Bicalutamide-resistant versus parental human LNCaP prostate cancer cells grown as 3D organoids

Bicalutamide blocks the androgen receptor (AR); LNCaP cells chronically exposed to it for about four months gave rise to a resistant, non-clonal population that is maintained in the drug. Resistant and parental cells were grown as three-dimensional organoids in a matrix and compared by label-free proteomics.

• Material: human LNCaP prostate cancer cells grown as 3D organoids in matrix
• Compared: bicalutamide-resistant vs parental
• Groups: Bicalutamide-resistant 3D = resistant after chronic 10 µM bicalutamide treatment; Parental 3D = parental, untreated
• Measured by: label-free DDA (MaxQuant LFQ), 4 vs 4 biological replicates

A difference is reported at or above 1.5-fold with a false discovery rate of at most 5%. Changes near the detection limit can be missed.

Of 2060 proteins tested, 75 were higher and 70 lower in “Bicalutamide-resistant 3D” than in “Parental 3D”.

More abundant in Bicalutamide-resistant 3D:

| symbol | protein | factor |
| --- | --- | --- |
| SQOR | Sulfide:quinone oxidoreductase, mitochondrial | 4.1x |
| SDSL | Serine dehydratase-like | 2.5x |
| UGT2B17 | UDP-glucuronosyltransferase 2B17 | 2.5x |
| TOP2B | DNA topoisomerase 2-beta | 2.4x |
| ARG2 | Arginase-2, mitochondrial | 2.3x |
| DECR1 | 2,4-dienoyl-CoA reductase [(3E)-enoyl-CoA-producing], mitochondrial | 2.3x |
| ALDH2 | Aldehyde dehydrogenase, mitochondrial | 2.3x |
| MRPL28 | Large ribosomal subunit protein bL28m | 2.3x |
| HIBCH | 3-hydroxyisobutyryl-CoA hydrolase, mitochondrial | 2.2x |
| ATP1B1 | Sodium/potassium-transporting ATPase subunit beta-1 | 2.2x |
| ME1 | NADP-dependent malic enzyme | 2.2x |
| DNPH1 | 5-hydroxymethyl-dUMP N-hydrolase | 2.2x |
| SOD2 | Superoxide dismutase [Mn], mitochondrial | 2.2x |
| SUCLA2 | Succinate--CoA ligase [ADP-forming] subunit beta, mitochondrial | 2.1x |
| GLG1 | Golgi apparatus protein 1 | 2.1x |
| LASP1 | LIM and SH3 domain protein 1 | 2.1x |
| TST | Thiosulfate sulfurtransferase | 2x |
| PCK2 | Phosphoenolpyruvate carboxykinase [GTP], mitochondrial | 2x |
| TBC1D5 | TBC1 domain family member 5 | 2x |
| NQO1 | NAD(P)H dehydrogenase [quinone] 1 | 1.9x |
| AIDA | Axin interactor, dorsalization-associated protein | 1.9x |
| NFU1 | NFU1 iron-sulfur cluster scaffold homolog, mitochondrial | 1.9x |
| BCKDHA | 2-oxoisovalerate dehydrogenase subunit alpha, mitochondrial | 1.9x |
| DPYSL2 | Dihydropyrimidinase-related protein 2 | 1.8x |
| SQSTM1 | Sequestosome-1 | 1.8x |
| SRRT | Serrate RNA effector molecule homolog | 1.8x |
| ACSL1 | Long-chain-fatty-acid--CoA ligase 1 | 1.8x |
| MIPEP | Mitochondrial intermediate peptidase | 1.8x |
| ME2 | NAD-dependent malic enzyme, mitochondrial | 1.8x |
| UBA2 | SUMO-activating enzyme subunit 2 | 1.8x |
| MEPCE | 7SK snRNA methylphosphate capping enzyme | 1.7x |
| EZR | Ezrin | 1.7x |
| NID1 | Nidogen-1 | 1.7x |
| IRF2BP2 | Interferon regulatory factor 2-binding protein 2 | 1.7x |
| RDX | Radixin | 1.7x |
| USP5 | Ubiquitin carboxyl-terminal hydrolase 5 | 1.7x |
| LAMB1 | Laminin subunit beta-1 | 1.7x |
| HDDC2 | 5'-deoxynucleotidase HDDC2 | 1.7x |
| APOO | MICOS complex subunit MIC26 | 1.7x |
| SIL1 | Nucleotide exchange factor SIL1 | 1.7x |
| ALDH3A2 | Aldehyde dehydrogenase family 3 member A2 | 1.7x |
| SIAE | Sialate O-acetylesterase | 1.7x |
| MACROD1 | ADP-ribose glycohydrolase MACROD1 | 1.7x |
| DSP | Desmoplakin | 1.6x |
| CAPNS1 | Calpain small subunit 1 | 1.6x |
| EPHX1 | Epoxide hydrolase 1 | 1.6x |
| LRPAP1 | Alpha-2-macroglobulin receptor-associated protein | 1.6x |
| TFAM | Transcription factor A, mitochondrial | 1.6x |
| ANK3 | Ankyrin-3 | 1.6x |
| UFL1 | E3 UFM1-protein ligase 1 | 1.6x |
| PEPD | Xaa-Pro dipeptidase | 1.6x |
| DARS2 | Aspartate--tRNA ligase, mitochondrial | 1.6x |
| NIPSNAP2 | Protein NipSnap homolog 2 | 1.6x |
| FLNB | Filamin-B | 1.6x |
| NIPSNAP3A | Protein NipSnap homolog 3A | 1.6x |
| APPL1 | DCC-interacting protein 13-alpha | 1.6x |
| GOSR1 | Golgi SNAP receptor complex member 1 | 1.6x |
| NCAM2 | Neural cell adhesion molecule 2 | 1.6x |
| DHPS | Deoxyhypusine synthase | 1.5x |
| BROX | BRO1 domain-containing protein BROX | 1.5x |
| ITPK1 | Inositol-tetrakisphosphate 1-kinase | 1.5x |
| PSAT1 | Phosphoserine aminotransferase | 1.5x |
| PGRMC2 | Membrane-associated progesterone receptor component 2 | 1.5x |
| CD9 | CD9 antigen | 1.5x |
| CARS1 | Cysteine--tRNA ligase, cytoplasmic | 1.5x |
| HMGA1 | High mobility group protein HMG-I/HMG-Y | 1.5x |
| TRIM25 | E3 ubiquitin/ISG15 ligase TRIM25 | 1.5x |
| FOLH1/FOLH1B | Glutamate carboxypeptidase 2 | 1.5x |
| SARS1 | Serine--tRNA ligase, cytoplasmic | 1.5x |
| ACADSB | Short/branched chain specific acyl-CoA dehydrogenase, mitochondrial | 1.5x |

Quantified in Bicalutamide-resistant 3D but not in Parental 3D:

| symbol | name | replicates detected |
| --- | --- | --- |
| MAGEA4 | Melanoma-associated antigen 4 | 4/4 |
| TSPY1/TSPY3 | Testis-specific Y-encoded protein 1 | 4/4 |
| CHPT1 | Cholinephosphotransferase 1 | 4/4 |
| GAGE6/GAGE5 | G antigen 6 | 4/4 |
| ABRACL | Costars family protein ABRACL | 4/4 |

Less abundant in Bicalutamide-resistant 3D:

| gene | protein name | factor |
| --- | --- | --- |
| MME | Neprilysin | 22x |
| MAP1B | Microtubule-associated protein 1B | 8.5x |
| GDF15 | Growth/differentiation factor 15 | 7.2x |
| UAP1 | UDP-N-acetylhexosamine pyrophosphorylase | 6.7x |
| PDLIM5 | PDZ and LIM domain protein 5 | 6.6x |
| DHX36 | ATP-dependent DNA/RNA helicase DHX36 | 5.8x |
| ISG15 | Ubiquitin-like protein ISG15 | 5.2x |
| TMEM205 | Transmembrane protein 205 | 4.7x |
| OSBPL8 | Oxysterol-binding protein-related protein 8 | 3.9x |
| FKBP5 | Peptidyl-prolyl cis-trans isomerase FKBP5 | 3.2x |
| ASPH | Aspartyl/asparaginyl beta-hydroxylase | 3.1x |
| STK39 | STE20/SPS1-related proline-alanine-rich protein kinase | 3.1x |
| MAOA | Amine oxidase [flavin-containing] A | 2.6x |
| EGFR | Epidermal growth factor receptor | 2.6x |
| ALCAM | CD166 antigen | 2.6x |
| FADS2 | Acyl-CoA 6-desaturase | 2.5x |
| ATP1B3 | Sodium/potassium-transporting ATPase subunit beta-3 | 2.4x |
| TPT1 | Translationally-controlled tumor protein | 2.3x |
| ACSL3 | Fatty acid CoA ligase Acsl3 | 2.3x |
| COASY | Bifunctional coenzyme A synthase | 2.3x |
| ASAH1 | Acid ceramidase | 2.2x |
| FDFT1 | Squalene synthase | 2.2x |
| TAGLN2 | Transgelin-2 | 2.2x |
| PGM1 | Phosphoglucomutase-1 | 2.1x |
| DEGS1 | Sphingolipid delta(4)-desaturase DES1 | 2.1x |
| DTYMK | Thymidylate kinase | 2.1x |
| B2M | Beta-2-microglobulin | 2.1x |
| ANP32E | Acidic leucine-rich nuclear phosphoprotein 32 family member E | 2.1x |
| CYP51A1 | Lanosterol 14-alpha demethylase | 1.9x |
| IGF2R | Cation-independent mannose-6-phosphate receptor | 1.9x |
| LARP4 | La-related protein 4 | 1.9x |
| NAP1L1 | Nucleosome assembly protein 1-like 1 | 1.9x |
| PFKP | ATP-dependent 6-phosphofructokinase, platelet type | 1.9x |
| VTA1 | Vacuolar protein sorting-associated protein VTA1 homolog | 1.8x |
| OXCT1 | Succinyl-CoA:3-ketoacid coenzyme A transferase 1, mitochondrial | 1.8x |
| DHFR | Dihydrofolate reductase | 1.8x |
| S100A11 | Protein S100-A11 | 1.8x |
| LAMP1 | Lysosome-associated membrane glycoprotein 1 | 1.8x |
| STEAP1 | STEAP1 protein | 1.8x |
| HMGCS1 | Hydroxymethylglutaryl-CoA synthase, cytoplasmic | 1.7x |
| GGH | Gamma-glutamyl hydrolase | 1.7x |
| DLAT | Dihydrolipoyllysine-residue acetyltransferase component of pyruvate dehydrogenase complex, mitochondrial | 1.7x |
| PLPP1 | Phospholipid phosphatase 1 | 1.7x |
| CKMT1A | Creatine kinase U-type, mitochondrial | 1.7x |
| FXR2 | RNA-binding protein FXR2 | 1.7x |
| SEC23B | Protein transport protein Sec23B | 1.7x |
| HAT1 | Histone acetyltransferase type B catalytic subunit | 1.7x |
| RPRD1A | Regulation of nuclear pre-mRNA domain-containing protein 1A | 1.7x |
| PPP2R2A | Serine/threonine-protein phosphatase 2A 55 kDa regulatory subunit B alpha isoform | 1.6x |
| NASP | Nuclear autoantigenic sperm protein | 1.6x |
| DDX21 | Nucleolar RNA helicase 2 | 1.6x |
| NHERF2 | Na(+)/H(+) exchange regulatory cofactor NHE-RF2 | 1.6x |
| FLAD1 | FAD synthase | 1.6x |
| CIRBP | Cold-inducible RNA-binding protein | 1.6x |
| HEBP2 | Heme-binding protein 2 | 1.6x |
| DSTN | Destrin | 1.6x |
| NPM3 | Nucleoplasmin-3 | 1.6x |
| UCHL3 | Ubiquitin carboxyl-terminal hydrolase isozyme L3 | 1.6x |
| PPM1A | Protein phosphatase 1A | 1.6x |
| HYOU1 | Hypoxia up-regulated protein 1 | 1.6x |
| GTF2F2 | General transcription factor IIF subunit 2 | 1.6x |
| EIF3J | Eukaryotic translation initiation factor 3 subunit J | 1.6x |
| EPS8L2 | Epidermal growth factor receptor kinase substrate 8-like protein 2 | 1.5x |
| SULT1A1/SULT1A2/SULT1A4/… | Sulfotransferase 1A1 | 1.5x |
| BPNT1 | 3'(2'),5'-bisphosphate nucleotidase 1 | 1.5x |
| GNL2 | Nucleolar GTP-binding protein 2 | 1.5x |
| ACADM | Medium-chain specific acyl-CoA dehydrogenase, mitochondrial | 1.5x |
| PLOD1 | Procollagen-lysine,2-oxoglutarate 5-dioxygenase 1 | 1.5x |

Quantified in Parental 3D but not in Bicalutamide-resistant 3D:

| gene | name | replicates detected |
| --- | --- | --- |
| KLK3 | Prostate-specific antigen | 4/4 |
| MAGEA10 | Melanoma-associated antigen 10 | 4/4 |

DECR1, ACSL1, HIBCH and SQOR are higher in the resistant organoids, while the AR targets FKBP5 and KLK3 (not detected in resistant cells) fall. Several sterol-synthesis enzymes (FDFT1, CYP51A1) and lipid-handling proteins such as FADS2, ACSL3 and DEGS1 are lower. Cancer-testis antigens MAGEA4 and GAGE6 and the Y-linked TSPY1 appear only in the resistant cells.